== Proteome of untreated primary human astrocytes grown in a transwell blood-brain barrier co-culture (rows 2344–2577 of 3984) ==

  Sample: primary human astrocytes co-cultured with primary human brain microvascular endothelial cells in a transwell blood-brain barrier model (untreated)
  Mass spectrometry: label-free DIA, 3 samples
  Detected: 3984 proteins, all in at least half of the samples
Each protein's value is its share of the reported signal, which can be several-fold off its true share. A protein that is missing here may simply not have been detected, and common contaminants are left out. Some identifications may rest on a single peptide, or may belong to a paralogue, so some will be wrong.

gene	protein id	share (ppm)
GGCX	P38435	48
CBLB	Q13191	48
UQCR10	Q9UDW1	48
RAB34	Q9BZG1	48
MRPL53	Q96EL3	48
APPL1	Q9UKG1	48
FUCA1	P04066	48
UPP1	Q16831	48
NOC2L	Q9Y3T9	48
NRBF2	Q96F24	48
NOLC1	Q14978	48
RALYL	Q86SE5	48
CKAP5	Q14008	48
AMFR	Q9UKV5	48
B3GAT3	O94766	48
FAM114A1	Q8IWE2	48
CSNK2A2	P19784	48
PSMG2	Q969U7	48
MRPS14	O60783	48
DDX47	Q9H0S4	48
SLC12A4	Q9UP95	47
MS4A10	Q96PG2	47
NDFIP2	Q9NV92	47
STAM2	O75886	47
PLAU	P00749	47
PNP	P00491	47
FAM114A2	Q9NRY5	47
PCDHGC3	Q9UN70	47
NPM3	O75607	47
GNB4	Q9HAV0	47
NEMF	O60524	47
COG7	P83436	47
WDR82	Q6UXN9	47
EXOSC1	Q9Y3B2	47
FKBP8	Q14318	47
EIF2AK2	P19525	47
LCMT1	Q9UIC8	47
SZRD1	Q7Z422	47
GCLC	P48506	47
DHCR24	Q15392	47
RBM10	P98175	47
BIN1	O00499	47
DHX29	Q7Z478	47
PCBD1	P61457	47
UBE4B	O95155	47
ZMIZ1	Q9ULJ6	47
CPSF2	Q9P2I0	47
SCCPDH	Q8NBX0	47
CUL4A	Q13619	46
DBR1	Q9UK59	46
NUP37	Q8NFH4	46
TRIP12	Q14669	46
ABCF2	Q9UG63	46
RIGI	O95786	46
SLC2A3/SLC2A14	P11169	46
CNIH3	Q8TBE1	46
GLIPR1	P48060	46
NCK1	P16333	46
USP10	Q14694	46
CNOT2	Q9NZN8	46
REEP5	Q00765	46
GALE	Q14376	46
DUSP3	P51452	46
BPNT1	O95861	46
PACSIN3	Q9UKS6	46
PNPLA6	Q8IY17	46
SHPK	Q9UHJ6	46
HRAS	P01112	46
GNE	Q9Y223	46
SCO2	O43819	46
TMED1	Q13445	46
XPOT	O43592	46
DDX56	Q9NY93	46
ACSL1	P33121	46
TMTC3	Q6ZXV5	46
C11orf98	E9PRG8	46
YPEL5	P62699	46
GLUL	P15104	46
UBL4A	P11441	45
RPRD1B	Q9NQG5	45
OSBP	P22059	45
PLPP3	O14495	45
DDX31	Q9H8H2	45
TM7SF2	O76062	45
LLGL1	Q15334	45
RRS1	Q15050	45
ACTR10	Q9NZ32	45
ECD	O95905	45
HCFC1	P51610	45
ITSN1	Q15811	45
RAC3	P60763	45
NOL9	Q5SY16	45
CASP8	Q14790	45
SLC25A4	P12235	45
RTL8C/RTL8A	A6ZKI3	45
PDE12	Q6L8Q7	45
EXOSC6	Q5RKV6	45
RAB5A	P20339	45
DSG2	Q14126	45
AARSD1	Q9BTE6	45
RAB3GAP1	Q15042	45
FKBP14	Q9NWM8	45
AKR1C3/AKR1C1	P42330	45
CTSA	P10619	45
MTA1	Q13330	45
FNTB	P49356	45
PDCD4	Q53EL6	45
INF2	Q27J81	45
INPPL1	O15357	44
METTL13	Q8N6R0	44
PKN2	Q16513	44
RBM17	Q96I25	44
YME1L1	Q96TA2	44
PSPH	P78330	44
OSGEP	Q9NPF4	44
MRPS5	P82675	44
POLDIP2	Q9Y2S7	44
SMAP2	Q8WU79	44
NFS1	Q9Y697	44
IDE	P14735	44
UBAP2	Q5T6F2	44
OXCT1	P55809	44
HEATR3	Q7Z4Q2	44
GNAI1	P63096	44
PAAF1	Q9BRP4	44
EGFR	P00533	44
TBCE	Q15813	44
TIMM23/TIMM23B	O14925	44
ABI1	Q8IZP0	44
SLC27A4	Q6P1M0	44
PITRM1	Q5JRX3	44
CALB1	P05937	44
CERS5	Q8N5B7	43
PITPNB	P48739	43
BROX	Q5VW32	43
STK24	Q9Y6E0	43
TAP1	Q03518	43
POLR1G	O15446	43
IRF2BP2	Q7Z5L9	43
HMOX2	P30519	43
DCAF8	Q5TAQ9	43
TBRG4	Q969Z0	43
NAPG	Q99747	43
CTPS2	Q9NRF8	43
EIF2B3	Q9NR50	43
ALDH6A1	Q02252	43
UQCRQ	O14949	43
RMND1	Q9NWS8	43
DYNLT1	P63172	43
CDC16	Q13042	43
CDS2	O95674	43
STX8	Q9UNK0	43
DPY19L1	Q2PZI1	43
IRF2BPL	Q9H1B7	43
SLC1A3	P43003	43
GOPC	Q9HD26	43
SELENON	Q9NZV5	43
SRP72	O76094	43
NDRG3	Q9UGV2	43
PDXDC1	Q6P996	43
NUP85	Q9BW27	43
BCL2L1	Q07817	43
ERAP1	Q9NZ08	43
VPS26B	Q4G0F5	43
DCTD	P32321	43
SRSF5	Q13243	43
BAIAP2	Q9UQB8	43
TBC1D15	Q8TC07	43
SMC4	Q9NTJ3	42
LCLAT1	Q6UWP7	42
XPO5	Q9HAV4	42
LANCL2	Q9NS86	42
IPO9	Q96P70	42
COMMD9	Q9P000	42
JUP	P14923	42
NEU1	Q99519	42
KYAT3	Q6YP21	42
PDCD2L	Q9BRP1	42
POGLUT2	Q6UW63	42
EXOC2	Q96KP1	42
SMG1	Q96Q15	42
TRAPPC4	Q9Y296	42
MSTO1	Q9BUK6	42
AIP	O00170	42
SART3	Q15020	42
CARS2	Q9HA77	42
METAP1	P53582	42
BAD	Q92934	42
SMARCA1	P28370	42
GIT1	Q9Y2X7	42
MRPL40	Q9NQ50	42
MAN1B1	Q9UKM7	42
TMX4	Q9H1E5	42
PPID	Q08752	42
WDFY1	Q8IWB7	42
GPX7	Q96SL4	42
ACAD8	Q9UKU7	42
MIEF1	L0R8F8	42
GGCT	O75223	42
NDRG1	Q92597	42
BCAT2	O15382	42
NRP1	O14786	42
CNPY4	Q8N129	41
TRIP4	Q15650	41
GMPR2	Q9P2T1	41
TRMT1	Q9NXH9	41
RPS6KA3	P51812	41
ACY1	Q03154	41
CEMIP2	Q9UHN6	41
ENOPH1	Q9UHY7	41
RRAGB/RRAGA	Q5VZM2	41
CBX5	P45973	41
MYO9B	Q13459	41
TSG101	Q99816	41
FRMD5	Q7Z6J6	41
HINT2	Q9BX68	41
MOB4	Q9Y3A3	41
NUP54	Q7Z3B4	41
PCM1	Q15154	41
AAMDC	Q9H7C9	41
PPIH	O43447	41
GRWD1	Q9BQ67	41
SPATA20	Q8TB22	41
GPNMB	Q14956	41
RUFY3	Q7L099	41
BCCIP	Q9P287	41
PDGFD	Q9GZP0	41
RBMS2	Q15434	41
B2M	P61769	41
IGFBP2	P18065	41
AGFG1	P52594	41
TMEM63B	Q5T3F8	41
TANC1	Q9C0D5	41
ARFGAP3	Q9NP61	41